**PE O-16:1_22:5**

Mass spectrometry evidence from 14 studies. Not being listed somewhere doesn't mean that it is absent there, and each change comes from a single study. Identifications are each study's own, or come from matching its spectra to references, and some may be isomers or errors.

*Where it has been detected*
MIA PaCa-2 cells (Homo sapiens): 2 studies
PANC-1 cells (Homo sapiens): 2 studies
liver (Mus musculus): 2 studies
tongue (Homo sapiens): 1 study
A549 cells (Homo sapiens): 1 study
A549 cells (Homo sapiens with Rickettsia parkeri): 1 study
RCC4 cells (Homo sapiens): 1 study
C2C12 cells (Mus musculus): 1 study
brown adipose tissue (Mus musculus): 1 study
feces (Mus musculus): 1 study
kidney (Mus musculus): 1 study
skeletal muscle (Mus musculus): 1 study
small intestine (Mus musculus): 1 study
testis (Mus musculus): 1 study
white adipose tissue (Mus musculus): 1 study
retina (Mus musculus): 1 study
lung (Mus musculus): 1 study
lung (Mus musculus with Mycobacterium tuberculosis): 1 study
heart (Mus musculus): 1 study
CD8+ T cells (Mus musculus): 1 study
heart (Rattus norvegicus): 1 study
kidney (Rattus norvegicus): 1 study
lung (Rattus norvegicus): 1 study
liver (Rattus norvegicus): 1 study
brown adipose tissue (Rattus norvegicus): 1 study

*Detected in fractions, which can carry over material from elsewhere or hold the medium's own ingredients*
skeletal muscle, mitochondria (Mus musculus): 1 study

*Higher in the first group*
skeletal muscle of 8-10 week old male C57BL/6J mice | Fads2 knockout vs wild type | 2.2-fold (n=3)

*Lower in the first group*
human Panc1 pancreatic ductal adenocarcinoma cells | gemcitabine-resistant vs control | 2.7-fold (n=3)
testis of 8-10 week old male C57BL/6J mice | Fads2 knockout vs wild type | 90-fold (n=3)